## nusB Transcription antitermination protein NusB, Escherichia coli [P0A780]

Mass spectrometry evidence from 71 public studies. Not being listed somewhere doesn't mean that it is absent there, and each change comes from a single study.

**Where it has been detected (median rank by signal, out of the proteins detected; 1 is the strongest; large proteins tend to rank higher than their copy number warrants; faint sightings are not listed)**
  biofilm — rank 250 of 2400 (1 study)
  cultured cells (Escherichia coli with Escherichia virus T7) — rank 310 of 2700 (1 study)
  cultured cells (Escherichia coli with Escherichia phage hildybeyeler) — rank 420 of 2400 (1 study)
  cultured cells — rank 480 of 1700 (64 studies, middle half 360 to 590)
  cultured cells (Escherichia coli with Piromyces finnis) — rank 550 of 1600 (1 study)
  adhered cells — rank 480 of 1000 (1 study)
  cultured cells (Escherichia coli with Eggerthella lenta) — rank 560 of 1300 (1 study)
  SNU-C5 cells (Homo sapiens with Escherichia coli) — rank 4400 of 9100 (1 study)

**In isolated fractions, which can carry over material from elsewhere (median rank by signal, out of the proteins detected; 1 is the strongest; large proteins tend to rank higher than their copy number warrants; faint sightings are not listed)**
  cultured cells, membrane vesicles, gradient fraction 2 — rank 180 of 760 (1 study)
  cultured cells, OOPS interphase — rank 220 of 1100 (1 study)
  cultured cells, membrane vesicles, gradient fraction 7 — rank 350 of 2000 (1 study)
  cultured cells, membrane vesicles — rank 310 of 1500 (1 study)
  cultured cells, membranes — rank 360 of 2000 (1 study)
  cultured cells, membrane vesicles, gradient fraction 8 — rank 370 of 2000 (1 study)
  cultured cells, membrane vesicles, gradient fraction 11 — rank 370 of 1900 (1 study)
  cultured cells, membrane vesicles, gradient fraction 6 — rank 420 of 2000 (1 study)
  cultured cells, protein aggregates — rank 460 of 2400 (1 study)
  cultured cells, insoluble fraction — rank 490 of 2000 (2 studies, 440 to 530)
  cultured cells, membrane vesicles, gradient fraction 3 — rank 440 of 1600 (1 study)
  cultured cells, membrane vesicles, gradient fraction 5 — rank 500 of 2000 (1 study)
  cultured cells, soluble fraction — rank 530 of 2100 (1 study)
  cultured cells, membrane vesicles, gradient fraction 4 — rank 580 of 2000 (1 study)

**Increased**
  Escherichia coli MG1655 cells grown in LB; dnaKJ deletion vs wild type: 1.6x (n=2)
  Escherichia coli MG1655 cells grown in LB; dnaKJ and lon deletion vs wild type: 1.6x (n=2)
  Escherichia coli K-12 cells growing in LB; 90 min outgrowth vs stationary phase (0 min): 3x (n=2)
  Escherichia coli K-12 MG1655 cells grown in Gutnick minimal medium and nitrogen-starved for 24 h; hfq deletion vs wild type: 1.3x (n=3)
  human SNU-C5 colorectal cancer cells; EPEC-0 infection (2 h) vs uninfected: 7.6x (n=2)
  human SNU-C5 colorectal cancer cells; EPEC-1 infection (2 h) vs uninfected: 34x (n=2)
  human SNU-C5 colorectal cancer cells; EPEC-2 infection (2 h) vs uninfected: 28x (n=2)
  human SNU-C5 colorectal cancer cells; EPEC-1 TirAA infection (2 h) vs uninfected: 42x (n=2)

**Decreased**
  Escherichia coli W3110 Δrha cells carrying a rhamnose-inducible expression vector, grown in LB; periplasmic hGH production (DsbA signal peptide) vs empty vector: 2.6x (n=3)
  Escherichia coli W3110 Δrha cells carrying a rhamnose-inducible expression vector, grown in LB; periplasmic hGH production (OmpA signal peptide) vs empty vector: 1.7x (n=3)
  OOPS interphase (protein-RNA adducts) from UV-cross-linked Escherichia coli K-12 DH5α cells grown in M9LB medium; early stationary phase vs exponential phase: 1.3x (n=3)
  Escherichia coli K-12 MG1655 cultures; 5x rnpA49 amplification vs rnpA49 parent, both at 40 C: 1.4x (n=2)

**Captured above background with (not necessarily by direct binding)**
  anti-FLAG pull-downs from formaldehyde-crosslinked Escherichia coli MG1655 cultures; RpoC-3xFLAG pull-down vs no-FLAG control pull-down: 24x (n=3)